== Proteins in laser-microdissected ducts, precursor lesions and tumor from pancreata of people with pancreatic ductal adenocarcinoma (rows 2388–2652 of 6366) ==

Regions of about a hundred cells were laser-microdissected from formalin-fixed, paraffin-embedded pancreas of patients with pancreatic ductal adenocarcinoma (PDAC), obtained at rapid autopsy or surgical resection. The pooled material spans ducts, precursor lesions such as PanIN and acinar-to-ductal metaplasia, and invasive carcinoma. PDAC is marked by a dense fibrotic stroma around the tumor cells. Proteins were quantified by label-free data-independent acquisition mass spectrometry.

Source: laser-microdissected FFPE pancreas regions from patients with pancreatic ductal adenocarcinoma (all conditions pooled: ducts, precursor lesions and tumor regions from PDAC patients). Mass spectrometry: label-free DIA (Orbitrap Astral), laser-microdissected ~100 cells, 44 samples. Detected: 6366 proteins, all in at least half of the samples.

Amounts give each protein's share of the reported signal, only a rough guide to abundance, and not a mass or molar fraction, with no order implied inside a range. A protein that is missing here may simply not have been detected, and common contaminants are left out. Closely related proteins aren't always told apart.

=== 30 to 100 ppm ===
- AARSD1
- ABI1
- ACSL5
- ACSS1
- ADAM9
- ADK
- AGTRAP
- AIF1
- AK6
- AKT1S1
- ALDH16A1
- ALDH1L2
- ALG2
- ANKFY1
- APOBEC3F
- APOO
- APPL1
- ARHGAP17
- ARHGAP18
- ARPIN
- ASCC3
- ASH2L
- ASPN
- ASRGL1
- ATG3
- ATP13A1
- BCAT2
- BCL2L1
- BLOC1S3
- BROX
- CALB2
- CASP3
- CAV1
- CBFB
- CCDC50
- CCDC9
- CCNK
- CDC42BPB
- CDKN2AIP
- CEP170
- CERT1
- CFAP99
- CFD
- CHDH
- CIAPIN1
- CLIC3
- CLIP2
- CLNS1A
- COL15A1
- COMMD2
- CREB1
- CSTF1
- CTSH
- CUL1
- CUL5
- CUX1
- CYP51A1
- CYSTM1
- DCTN4
- DDX50
- DECR2
- DGLUCY
- DHRS1
- DNAJA3
- DNAJC13
- DNAJC7
- DOCK1
- DOCK2
- DPP9
- DSC2
- DYNLL1
- EEA1
- EEF1E1
- ELF1
- ELP1
- EMC8
- ENAH
- ENY2
- EPCAM
- ERLIN1
- EXOC2
- F11R
- FAF1
- FAM162A
- FAM20B
- FAM50A
- FKBP15
- FNTA
- FOXK1
- FREM2
- FTSJ3
- FUNDC2
- GABPA
- GALM
- GBA1
- GBF1
- GBP1
- GBP4
- GFAP
- GHDC
- GOLGA2
- GPD1L
- GRIPAP1
- GSTM1
- GYG1
- HDGFL3
- HMGN2
- HS2ST1
- HSPA2
- HSPB6
- IDE
- IFT25
- IGHV3-7
- IGKV1-39/IGKV1D-39
- IGLV3-25
- IGLV3-9
- IK
- ITGB2
- ITGB5
- ITIH1
- ITPRID2
- ITSN1
- KDELR1
- KDSR
- KIF2A
- KPNA1
- KRR1
- LACTB
- LAMA5
- LAS1L
- LCLAT1
- LGALS7
- LRRC40
- LSM1
- LSM14A
- MCCC1
- MCM4
- MCMBP
- MFSD10
- MGST2
- MRI1
- MRPL23
- MRPL4
- MRPL47
- MRPL50
- MRPS34
- MTMR6
- MYLK
- MYO1E
- MYO5B
- NBN
- NCBP1
- NDUFA7
- NDUFB5
- NECAP2
- NFKB2
- NHSL3
- NOP16
- NPC2
- NPEPL1
- NUP153
- NUP37
- NUP54
- NUP62
- NUP85
- OCLN
- OXCT1
- PAM16
- PBLD
- PCYOX1L
- PDCD11
- PDPR
- PFAS
- PFDN5
- PFKFB3
- PIGS
- PIH1D1
- PIN4
- PKN2
- PMPCA
- POGLUT1
- PPFIBP1
- PPIL4
- PPP1R13L
- PPP1R2
- PPP6R2
- PRKCD
- PSPH
- PTK7
- PTPN12
- PTPN6
- QTRT1
- RAB1B
- RABL6
- RBBP9
- RBM15
- RBM22
- RBM28
- RETREG3
- RFC5
- RIGI
- RPL36
- RRP12
- RUFY1
- S100A2
- SCAMP1
- SEC14L2
- SEC24D
- SEMA4B
- SEPTIN10
- SH3BGRL2
- SHARPIN
- SHC1
- SIN3A
- SKIC3
- SLC12A2
- SLC16A3
- SLC1A5
- SLC39A11
- SMAP2
- SMARCA2
- SMARCB1
- SMARCE1
- SNAP23
- SNTB1
- SNX4
- SORBS1
- SPRYD4
- SRP54
- SRPK1
- STUB1
- STX4
- SUPT6H
- SYMPK
- SYTL1
- TAP1
- TBC1D9B
- THYN1
- TIMM13
- TIMM44
- TIMM8A
- TK2
- TLK1
- TMEM11
- TMEM126A
- TMEM214
- TOM1
- TPT1
- TRAPPC9
- TRIP11
- TRMT112
- TSPAN3
- UBA3
- UNC119B
- USP13
- USP9X
- VPS18
- WARS1
- WASL
- WDFY1
- WDR43
- WNK1
- YTHDF3
- ZC3H13
- ZCCHC8